== yopJ (SPbeta prophage-derived uncharacterized protein YopJ) in Bacillus subtilis ==

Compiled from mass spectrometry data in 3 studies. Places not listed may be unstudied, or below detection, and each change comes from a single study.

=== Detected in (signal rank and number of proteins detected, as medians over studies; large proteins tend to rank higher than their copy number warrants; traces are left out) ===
- cultured cells — #1000 of 1600 (1 study)
- pellicle biofilm — #1500 of 2500 (1 study)

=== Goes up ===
- 30 min at 54 °C vs before heat shock, wild type, in Bacillus subtilis cultures grown in LB medium at 37 °C: 3.6× (n=3)
- 60 min at 54 °C vs before heat shock, wild type, in Bacillus subtilis cultures grown in LB medium at 37 °C: 3.3× (n=3)
- ymcA deletion vs wild type, before heat shock, in Bacillus subtilis cultures grown in LB medium at 37 °C: 3.8× (n=3)